# Homo sapiens AAMDC (Mth938 domain-containing protein) (entries 1 to 282 of 564)

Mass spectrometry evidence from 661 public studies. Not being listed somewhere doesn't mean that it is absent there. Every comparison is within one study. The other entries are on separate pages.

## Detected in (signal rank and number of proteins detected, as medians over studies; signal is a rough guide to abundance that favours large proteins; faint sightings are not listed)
- mammary xenograft tumor (Homo sapiens with Mus musculus) — no. 27 of 8100 (1 study)
- skeletal muscle interstitial fluid — no. 46 of 380 (1 study)
- soleus muscle — no. 300 of 4700 (2 studies, 270 to 340)
- skeletal muscle fibers — no. 360 of 2400 (5 studies, 240 to 670)
- type 1 skeletal muscle fibers — no. 330 of 1900 (1 study)
- NIH:OVCAR-3 cells — no. 550 of 4900 (1 study)
- skeletal muscle — no. 370 of 2100 (17 studies, middle half 250 to 450)
- left ventricle — no. 630 of 5000 (5 studies, 530 to 1700)
- outer annulus fibrosus — no. 350 of 1500 (1 study)
- right atrium — no. 750 of 5200 (2 studies, 690 to 820)
- RCC4 cells — no. 850 of 6300 (1 study)
- iPSC-derived dopaminergic neurons — no. 1100 of 8800 (1 study)
- mobilized peripheral blood CD34+ cells — no. 1100 of 8300 (1 study)
- type 2 skeletal muscle fibers — no. 520 of 1900 (1 study)
- heart left ventricle — no. 710 of 3100 (5 studies, 620 to 1200)
- left atrium — no. 940 of 5300 (1 study)
- pericytes (Homo sapiens with Severe acute respiratory syndrome coronavirus 2) — no. 1000 of 6500 (1 study)
- intestine — no. 630 of 2200 (1 study)
- colon submucosa/wall — no. 760 of 3000 (1 study)
- heart — no. 730 of 2800 (5 studies, 240 to 1200)
- endothelial colony forming cells — no. 1400 of 8300 (1 study)
- pericytes (Homo sapiens with Human immunodeficiency virus 1 with Severe acute respiratory syndrome coronavirus 2) — no. 1200 of 6500 (1 study)
- kidney endothelial cells — no. 1400 of 8500 (1 study)
- coronary artery endothelial cells — no. 1000 of 4700 (3 studies, 700 to 1400)
- neuroepithelial stem cells — no. 880 of 3200 (1 study)
- HEK293A cells — no. 1000 of 4400 (1 study)
- cardiac endothelial cells — no. 1400 of 8400 (1 study)
- leukemic stem/progenitor cells — no. 1400 of 7800 (1 study)
- subcutaneous adipose tissue — no. 890 of 3100 (4 studies, 700 to 1500)
- synovial membrane — no. 1300 of 7000 (1 study)
- infrarenal aorta — no. 780 of 2300 (1 study)
- neutrophils — no. 1000 of 3800 (2 studies, 850 to 1200)
- teratoma — no. 950 of 3400 (1 study)
- muscle-tendon tissue — no. 900 of 3000 (1 study)
- dermal interstitial fluid — no. 590 of 1300 (1 study)
- sonicate fluid — no. 530 of 1000 (1 study)
- myocardium — no. 890 of 2800 (1 study)
- choroid plexus organoids — no. 1300 of 6300 (1 study)
- lung endothelial cells — no. 1600 of 8500 (1 study)
- blood outgrowth endothelial cells — no. 1600 of 8300 (1 study)
- anterior lens capsule — no. 1300 of 5500 (1 study)
- ovarian tumor — no. 1600 of 8100 (2 studies, 1300 to 1800)
- PANC-1 and stellate cell co-culture — no. 820 of 2200 (1 study)
- cholangiocytes — no. 1500 of 7500 (1 study)
- coronary artery smooth muscle cells — no. 1100 of 3600 (2 studies, 1000 to 1100)
- brain endothelial cells — no. 1700 of 8500 (1 study)
- pancreatic stellate cells — no. 580 of 1000 (1 study)
- KURAMOCHI cells — no. 1300 of 5100 (1 study)
- articular chondrocytes — no. 1600 of 7200 (1 study)
- motor cortex — no. 1000 of 3000 (1 study)
- red blood cells — no. 520 of 760 (1 study)
- mitral valve — no. 1000 of 3000 (1 study)
- interventricular septum — no. 1400 of 5400 (1 study)
- epidermis — no. 980 of 2600 (1 study)
- liver endothelial cells — no. 1800 of 8400 (1 study)
- cartilage chondrocytes — no. 1100 of 3100 (1 study)
- breast tumor — no. 1400 of 4900 (3 studies, 720 to 2300)
- H441 cells — no. 1700 of 7700 (2 studies, 1600 to 1800)
- LX-2 cells — no. 1700 of 7300 (2 studies, 1600 to 1800)
- left ventricle myocardium — no. 850 of 1800 (2 studies, 380 to 1300)
- IMR-90 cells — no. 1700 of 7500 (1 study)
- skin — no. 1500 of 5200 (3 studies, 1100 to 2400)
- OVCAR-3 cells — no. 1600 of 6000 (2 studies, 690 to 2400)
- prostate — no. 1400 of 4700 (2 studies, 1300 to 1400)
- neuroblastoma cells — no. 1300 of 3800 (1 study)
- iPSC-derived astrocytes (Homo sapiens with JC polyomavirus) — no. 1800 of 7600 (1 study)
- aortic valve — no. 1300 of 3800 (1 study)
- mesangial cells — no. 1800 of 6800 (1 study)
- right atrial appendage — no. 1400 of 3900 (1 study)
- NCI-H1975 cells — no. 1900 of 7900 (1 study)
- MNT-1 cells — no. 1700 of 5800 (2 studies, 1400 to 1900)
- differentiated neurons — no. 1200 of 3200 (1 study)
- pancreatic islets — no. 1500 of 4700 (3 studies, 1300 to 3200)
- aortic endothelial cells — no. 1700 of 6100 (2 studies, 1700 to 1800)
- reticulocytes — no. 760 of 1200 (1 study)
- Merkel cell carcinoma xenograft tumor (Homo sapiens with Mus musculus) — no. 2300 of 11000 (1 study)
- visceral adipose tissue — no. 1100 of 2300 (3 studies, 830 to 1500)
- melanoma tumor — no. 1200 of 2700 (1 study)
- SK-OV-3 cells — no. 1400 of 3900 (5 studies, 580 to 1800)
- pericytes — no. 1800 of 6500 (1 study)
- Hs68 cells — no. 770 of 1200 (1 study)
- iPSC-derived midbrain progenitor cells — no. 1900 of 6700 (1 study)
- adrenal gland — no. 1800 of 6300 (3 studies, 1100 to 1900)
- liver metastasis — no. 2000 of 7000 (1 study)
- SK-N-SH cells (Homo sapiens with Severe acute respiratory syndrome coronavirus 2) — no. 1600 of 4600 (1 study)
- left atrial appendage — no. 1100 of 2200 (1 study)
- 2-cell embryo — no. 1900 of 6100 (1 study)
- iPSC-derived midbrain dopaminergic neurons — no. 2000 of 6800 (2 studies, 1300 to 2700)
- kidney — no. 1400 of 3300 (2 studies, 1300 to 1500)
- colorectal tumor — no. 2400 of 10000 (1 study)
- brain microvascular endothelial cells — no. 1700 of 4900 (5 studies, 1500 to 2000)
- HEK293 Flp-In cells — no. 2300 of 8400 (1 study)
- ALL-SIL cells — no. 1400 of 3300 (1 study)
- QBI-293 cells — no. 2100 of 7000 (1 study)
- HUVEC — no. 2200 of 7500 (4 studies, 1600 to 2600)
- anus — no. 1300 of 2600 (1 study)
- jejunal mucosa — no. 2000 of 6400 (1 study)
- umbilical vein endothelial cells — no. 1900 of 5600 (4 studies, 1100 to 3600)
- kidney organoids — no. 1500 of 3500 (1 study)
- testis — no. 2000 of 5700 (1 study)
- meningioma — no. 1200 of 2100 (1 study)
- brown adipocytes — no. 1400 of 3100 (1 study)
- jejunal enterocytes — no. 2000 of 6200 (1 study)
- valve interstitial cells — no. 2300 of 7600 (1 study)
- lung — no. 1900 of 5300 (6 studies, 1100 to 3200)
- PNT1A cells — no. 1900 of 5300 (1 study)
- MFM223 and MDA-MB-231 cells — no. 2200 of 6900 (1 study)
- cardiac organoids — no. 1900 of 5200 (2 studies, 1600 to 2200)
- SK-N-BE(2)-C cells — no. 1800 of 4700 (1 study)
- internal thoracic artery endothelial cells — no. 1500 of 3000 (1 study)
- OCI-AML3 cells — no. 1800 of 4300 (1 study)
- T47D cells — no. 2000 of 5300 (2 studies, 1400 to 2600)
- germinal vesicle oocytes — no. 2100 of 6000 (1 study)
- skin mast cells — no. 1500 of 2900 (1 study)
- right ventricle myocardium — no. 1400 of 2600 (1 study)
- DAOY cells — no. 2300 of 7000 (1 study)
- ABC-1 cells — no. 1600 of 3300 (1 study)
- BE(2)-C cells — no. 2400 of 7400 (1 study)
- pancreatic cancer cell lines — no. 1600 of 3500 (1 study)
- pancreatic tumor — no. 2500 of 8200 (2 studies, 2000 to 3000)
- NB1 cells — no. 2600 of 8300 (2 studies, 1800 to 3300)
- dermal fibroblasts — no. 2000 of 5000 (7 studies, 1700 to 2900)
- dermal microvascular endothelial cells — no. 2300 of 6700 (2 studies, 1700 to 2900)
- Flp-In 293 cells — no. 2500 of 7700 (1 study)
- adipose tissue mast cells — no. 1500 of 3000 (1 study)
- pleura — no. 2100 of 5500 (1 study)
- colon goblet cells — no. 2300 of 6800 (1 study)
- intestinal organoid monolayers (Homo sapiens with microbial community) — no. 2300 of 6300 (1 study)
- cultured adipocytes — no. 2200 of 6000 (1 study)
- breast — no. 2200 of 5900 (3 studies, 1600 to 3300)
- synovial fibroblasts — no. 1800 of 4100 (2 studies, 1100 to 2600)
- T24 cells — no. 2200 of 5700 (3 studies, 1000 to 2800)
- foreskin fibroblasts — no. 2400 of 7200 (1 study)
- dental pulp stem cells — no. 1900 of 4400 (1 study)
- embryoid bodies — no. 2500 of 7200 (1 study)
- femoral artery — no. 1800 of 3600 (1 study)
- SK-N-BE(2) cells — no. 2400 of 6600 (2 studies, 1500 to 3200)
- H1299 cells — no. 2500 of 7300 (3 studies, 1800 to 3200)
- pancreas — no. 2300 of 6200 (3 studies, 1600 to 3700)
- HCC1937 cells — no. 1900 of 4100 (1 study)
- BT-549 cells — no. 2500 of 7000 (3 studies, 1400 to 2600)
- kidney tubules — no. 2100 of 5000 (1 study)
- tear fluid — no. 1700 of 3100 (4 studies, 1400 to 2200)
- low-grade serous ovarian carcinoma cell lines — no. 2200 of 5500 (1 study)
- Panc-1 cells — no. 2400 of 6200 (6 studies, 860 to 3900)
- LNCaP AI cells — no. 2500 of 6700 (1 study)
- aortic smooth muscle cells — no. 2200 of 5300 (1 study)
- renal proximal tubular epithelial cells (Homo sapiens with BK polyomavirus) — no. 2600 of 7500 (1 study)
- HMEC-1 cells — no. 1700 of 3300 (1 study)
- prostate cancer organoids — no. 2600 of 7100 (1 study)
- renal proximal tubular epithelial cells — no. 2700 of 7500 (1 study)
- HEK293 cells — no. 2600 of 7100 (29 studies, middle half 2000 to 3400)
- pancreatic neuroendocrine neoplasm — no. 2600 of 7000 (1 study)
- UM-UC-3 cells — no. 2200 of 5200 (1 study)
- cancer-associated fibroblasts — no. 2500 of 6700 (2 studies, 1800 to 3300)
- hepatocytes — no. 1900 of 3700 (2 studies, 1800 to 2000)
- SH-SY5Y cells — no. 2700 of 7500 (11 studies, middle half 2100 to 3600)
- ReN-derived astrocytes — no. 1500 of 2300 (1 study)
- CaOV3 cells — no. 2200 of 5000 (1 study)
- luminal progenitor cells — no. 2400 of 5800 (1 study)
- melanoma — no. 2700 of 7300 (3 studies, 1700 to 3200)
- BJ-5ta cells — no. 2600 of 6400 (1 study)
- EA.hy926 cells — no. 2900 of 7900 (2 studies, 1900 to 3800)
- THP-1 cells — no. 2500 of 6000 (9 studies, middle half 1300 to 2800)
- KGN cells — no. 2100 of 4100 (3 studies, 1600 to 2300)
- lung microvascular endothelial cells — no. 2200 of 4600 (1 study)
- gingival crevicular fluid (Homo sapiens with microbial community) — no. 1600 of 2500 (1 study)
- macrophages — no. 2000 of 3900 (1 study)
- HGEK-16 gingival keratinocytes (Homo sapiens with Aggregatibacter actinomycetemcomitans) — no. 1900 of 3300 (1 study)
- AML cells — no. 2500 of 5700 (2 studies, 2000 to 3000)
- mesenchymal stem cells — no. 2600 of 6300 (3 studies, 2100 to 3600)
- iPSC-derived myoblasts — no. 2500 of 5700 (1 study)
- MDA-MB-231 cells — no. 2400 of 5300 (16 studies, middle half 1600 to 3000)
- transplanted colon organoids — no. 2300 of 4700 (1 study)
- HT-29 cells — no. 3000 of 8300 (4 studies, 1500 to 4300)
- T-REx-293 cells — no. 3200 of 8900 (1 study)
- AC16 cells — no. 2700 of 6500 (2 studies, 2000 to 3400)
- HEK293T cells — no. 2500 of 5700 (33 studies, middle half 2000 to 3000)
- substantia nigra — no. 2500 of 5200 (1 study)
- platelets — no. 2000 of 3500 (4 studies, 1100 to 2400)
- granulosa cells — no. 2400 of 5200 (2 studies, 2000 to 2800)
- thyroid gland — no. 2200 of 4100 (2 studies, 2000 to 2400)
- HFFF2 cells — no. 2800 of 6700 (1 study)
- colorectal adenoma — no. 2500 of 5200 (2 studies, 2300 to 2600)
- bone marrow mesenchymal stromal cells — no. 2600 of 5800 (1 study)
- HGEK-16 gingival keratinocytes (Homo sapiens with Aggregatibacter aphrophilus) — no. 2000 of 3300 (1 study)
- thoracic aorta — no. 2800 of 6800 (1 study)
- cerebral organoids — no. 2700 of 6100 (5 studies, 2200 to 3900)
- U2OS cells — no. 3000 of 7500 (8 studies, middle half 2200 to 4400)
- occipital artery — no. 2200 of 4200 (1 study)
- peripheral blood mononuclear cells — no. 2800 of 6500 (2 studies, 2000 to 3600)
- exocrine pancreas — no. 2600 of 5800 (2 studies, 2100 to 3200)
- white matter — no. 2500 of 5200 (2 studies, 1800 to 3200)
- T-ALL cells — no. 3000 of 7500 (1 study)
- cardiac fibroblasts — no. 2200 of 3900 (1 study)
- VL-17A cells — no. 2700 of 6100 (1 study)
- BT-20 cells — no. 2200 of 4000 (1 study)
- colon — no. 2400 of 4600 (4 studies, 1700 to 2700)
- HFFF-TERT fibroblasts (Homo sapiens with Vaccinia virus) — no. 2900 of 6900 (2 studies, 2300 to 3600)
- differentiated neural progenitor cells — no. 2700 of 5900 (1 study)
- MD55A3 cells — no. 3100 of 7700 (1 study)
- astrocytes — no. 2000 of 3200 (2 studies, 1400 to 2600)
- HAP1 cells — no. 3000 of 7100 (9 studies, middle half 2500 to 3400)
- HFF-1 cells — no. 2600 of 5400 (3 studies, 1800 to 2700)
- primary hepatocytes — no. 2600 of 5400 (2 studies, 2500 to 2700)
- iPSC-derived retinal pigment epithelium — no. 3100 of 7600 (1 study)
- TT cells — no. 3200 of 8100 (1 study)
- HFFF-TERT fibroblasts — no. 3000 of 6900 (2 studies, 2300 to 3600)
- MCF7 and T47D cells — no. 3100 of 7400 (1 study)
- lentoid bodies — no. 3400 of 8700 (1 study)
- 293T cells (Homo sapiens with Severe acute respiratory syndrome coronavirus 2) — no. 3100 of 7600 (1 study)
- medulloblastoma tumor — no. 3300 of 8300 (1 study)
- iPSC-derived astrocytes — no. 3000 of 6900 (2 studies, 2900 to 3200)
- MRC-5 cells — no. 2800 of 5900 (1 study)
- rectal cancer — no. 2300 of 4000 (1 study)
- medulloblastoma — no. 3200 of 7700 (2 studies)
- U937 cells — no. 2900 of 6400 (3 studies, 2600 to 3500)
- retinal pigment epithelium — no. 3100 of 7100 (1 study)
- Jurkat cells — no. 3100 of 7100 (10 studies, middle half 2400 to 4000)
- SET-2 cells — no. 2800 of 5900 (1 study)
- PC-3 cells — no. 3200 of 7500 (5 studies, 2200 to 3400)
- 293T cells — no. 3200 of 7600 (1 study)
- pluripotent stem cells — no. 2800 of 5600 (1 study)
- kidney tubular epithelial cells — no. 3600 of 9200 (1 study)
- exocrine pancreas parenchyma — no. 2900 of 5900 (1 study)
- THP-1 macrophages — no. 2800 of 5500 (5 studies, 1200 to 4600)
- medulla oblongata — no. 2000 of 2900 (1 study)
- iPSC-derived macrophages — no. 2700 of 5300 (3 studies, 2600 to 3900)
- HGEK-16 gingival keratinocytes (Homo sapiens with Aggregatibacter aphrophilus with Aggregatibacter actinomycetemcomitans) — no. 2200 of 3300 (1 study)
- SK-MEL-239 cells — no. 2600 of 4700 (1 study)
- lung tumor — no. 3100 of 6800 (2 studies, 2500 to 3700)
- SKOV3-IP1 cells — no. 3000 of 6300 (1 study)
- MDA-MB-468 cells — no. 3500 of 8800 (2 studies, 3500 to 3600)
- liver — no. 2700 of 5200 (10 studies, middle half 2500 to 3200)
- MCF-7 cells — no. 3100 of 6700 (16 studies, middle half 2600 to 4000)
- MRC-5 cells (Homo sapiens with Simian adenovirus Y25 with Severe acute respiratory syndrome coronavirus 2) — no. 2900 of 5900 (1 study)
- MV4-11 cells — no. 3100 of 6700 (5 studies, 1700 to 3800)
- BLM cells — no. 3300 of 7700 (1 study)
- keratinocytes — no. 2500 of 4200 (1 study)
- K562 cells — no. 3200 of 7000 (12 studies, middle half 2300 to 3700)
- cervical squamous cell carcinoma cells — no. 3000 of 6300 (1 study)
- LNCaP cells — no. 3400 of 7700 (2 studies, 2700 to 4000)
- JJN-3 cells — no. 3500 of 8400 (1 study)
- peripheral blood leukocytes — no. 2500 of 4100 (1 study)
- cortical organoids — no. 2700 of 4800 (1 study)
- A549 cells — no. 3300 of 7300 (13 studies, middle half 3100 to 3500)
- blood — no. 2300 of 3400 (1 study)
- Kasumi-1 cells — no. 2600 of 4500 (3 studies, 1200 to 3200)
- brain — no. 2900 of 5700 (2 studies, 2800 to 3100)
- Huh7 xenograft tumor (Homo sapiens with Mus musculus) — no. 2600 of 4400 (1 study)
- colon organoids — no. 3400 of 7500 (1 study)
- Mast97 cells — no. 3700 of 8700 (1 study)
- Caco-2 cells — no. 3000 of 6000 (4 studies, 2600 to 3500)
- Ramos cells — no. 2600 of 4300 (2 studies, 2300 to 2900)
- HepG2 cells — no. 3500 of 7800 (10 studies, middle half 3100 to 4000)
- pancreatic stroma — no. 2900 of 5300 (1 study)
- esophagus — no. 3100 of 5900 (2 studies, 2800 to 3300)
- dermal lymphatic endothelial cells — no. 2700 of 4600 (1 study)
- Capan-2 cells — no. 2800 of 4900 (1 study)
- A549-ACE2 cells — no. 3000 of 5400 (2 studies, 2600 to 3300)
- HT-1080 cells — no. 2800 of 5000 (1 study)
- nasal epithelium ALI culture — no. 2600 of 4300 (1 study)
- nasal mucosa — no. 2500 of 4000 (1 study)
- SW480 cells — no. 3600 of 8200 (4 studies, 2500 to 3800)
- myoblasts — no. 2300 of 3400 (1 study)
- MOLT-4 cells — no. 3200 of 6100 (1 study)
- HL-60 cells — no. 2700 of 4600 (2 studies, 1800 to 3700)
- iPSC-derived podocytes — no. 2400 of 3400 (1 study)
- endothelial cells — no. 2700 of 4300 (1 study)
- HFFF2 cells (Homo sapiens with Human betaherpesvirus 5) — no. 3300 of 6800 (1 study)
- Ewing sarcoma cells — no. 3500 of 7300 (1 study)
- urinary bladder — no. 2700 of 4600 (1 study)
- T cells — no. 2900 of 5100 (1 study)
- HMy2.C1R cells — no. 3600 of 7700 (1 study)
- nasal epithelium ALI culture (Homo sapiens with Severe acute respiratory syndrome coronavirus 2) — no. 2700 of 4300 (1 study)
- SaOS-2 cells — no. 3400 of 7000 (1 study)
- iPSC-derived neuronal cells — no. 3600 of 7600 (1 study)
- temporal artery — no. 2600 of 4200 (1 study)
- CD34+ hematopoietic stem/progenitor cells — no. 3400 of 7000 (1 study)
- DLD-1 cells — no. 4000 of 9300 (2 studies, 3800 to 4100)
- BT-474 cells — no. 3700 of 8000 (2 studies, 2900 to 4500)
- KG-1a cells — no. 3200 of 6000 (1 study)